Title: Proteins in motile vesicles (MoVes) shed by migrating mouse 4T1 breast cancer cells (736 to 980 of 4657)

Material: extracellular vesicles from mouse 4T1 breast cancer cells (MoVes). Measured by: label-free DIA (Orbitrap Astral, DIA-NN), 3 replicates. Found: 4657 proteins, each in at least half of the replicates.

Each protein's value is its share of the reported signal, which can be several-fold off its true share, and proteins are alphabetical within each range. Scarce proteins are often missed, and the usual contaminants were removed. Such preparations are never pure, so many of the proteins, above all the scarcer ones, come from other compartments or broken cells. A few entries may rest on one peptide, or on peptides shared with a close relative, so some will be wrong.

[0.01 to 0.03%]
• Aars1
• Abcb1b
• Abhd10
• Acadm
• Acads
• Acot13
• Acp2
• Acta2
• Actr2
• Adgrg6
• Agrn
• Akr1b1
• Aldh1a1
• Aplp2
• Apoo
• App
• Arf4
• Arf6
• Arpc1b
• Arrdc1
• Asah2
• Atp5me
• Atp6ap1
• Auh
• B3gnt3
• B4galnt1
• B4galt1
• Bace1
• Baiap2
• Bpnt2
• Cap1
• Cav1
• Cd40
• Cfl2
• Cit
• Clptm1
• Cmtm7
• Cnnm4
• Coa3
• Coro1c
• Cotl1
• Cox5a
• Cp
• Cpe
• Creld2
• Csad
• Csnk2b
• Cuta
• Cyfip1
• Cyp20a1
• Cyrib
• Cystm1
• Ddr2
• Dhrs4
• Dnajc11
• Ebp
• Ech1
• Echdc3
• Eci2
• Ehd4
• Eif2b1
• Emc10
• Emc6
• Emc7
• Epb41l2
• Exog
• Extl2
• Fam177a1
• Fasn
• Fdps
• Fdxr
• Fmnl2
• Fv4
• Gdpd1
• Gja1
• Gng10
• Golm2
• Gpr107
• Gpx8
• Gsta4
• Gsto1
• Gstp1
• H2bc14
• H6pd
• Hars1
• Hars2
• Hibch
• Hspa4
• Htra1
• Igfbp7
• Isca2
• Jagn1
• Jtb
• Kars1
• Kiaa2013
• Kpna3
• Laptm4a
• Lin7c
• Lman2l
• Lmf2
• Lonp1
• Lrrc59
• Lsr
• Lyn
• Lypla1
• M6pr
• Magt1
• Man1a2
• Manba
• Mgat1
• Mgst3
• Mia3
• Minpp1
• Mmut
• Mob1b
• Mrpl15
• Mrpl2
• Mrpl20
• Mrpl23
• Mrpl43
• Mrpl44
• Mrpl53
• Mrps2
• Mrps21
• Mrps31
• Mrps6
• Mrps9
• Msmo1
• mt-Nd3
• Mtch1
• Mtdh
• Mtnd4
• Myg1
• Myh9
• Myl12b
• Naga
• Nagpa
• Nap1l1
• Ndufa4
• Ndufa5
• Ndufa9
• Ndufab1
• Ndufaf2
• Nherf1
• Nhlrc3
• Niban2
• Nipsnap2
• Nipsnap3b
• Npc1
• Npm1
• Nucb2
• Nudc
• Nup210
• Otub1
• Oxa1l
• P01786 – Ig heavy chain V region MOPC 47A
• Pcbp2
• Pcca
• Pccb
• Pck2
• Pcmt1
• Pde2a
• Pdf
• Pdia5
• Pecr
• Pgap1
• Pgrmc2
• Phgdh
• Pigt
• Pip4p2
• Pitpnb
• Plau
• Plec
• Plpbp
• Plpp1
• Pofut2
• Poglut3
• Pon2
• Prss22
• Psat1
• Psma2
• Psma5
• Psma6
• Psmb1
• Psmb5
• Psmb6
• Psmb7
• Pycr2
• Rab10
• Rab11b
• Rab2a
• Ralb
• Rap2b
• Rcn2
• Rdh11
• Rer1
• Rida
• Rnf13
• Rras
• Sec61a1
• Selenot
• Serinc2
• Serpinb6
• Serpine1
• Sfxn2
• Sh3bgrl
• Sirpa
• Slc25a22
• Slc35b2
• Slc38a2
• Slc39a4
• Slc4a7
• Snap23
• Spint1
• Sppl2a
• Sptbn1
• Sptlc2
• Srpra
• Srprb
• St13
• Stard3nl
• Sucla2
• Suclg2
• Surf4
• Syngr1
• Taf6
• Timm17a
• Timm50
• Tlr3
• Tm4sf1
• Tm9sf1
• Tmem33
• Tmem87a
• Tor1aip1
• Trpv4
• Tspan14
• Ttyh3
• Txn2
• Uba1
• Unc80
• Uqcc1
• Vcam1
• Vcp
• Vim
• Wls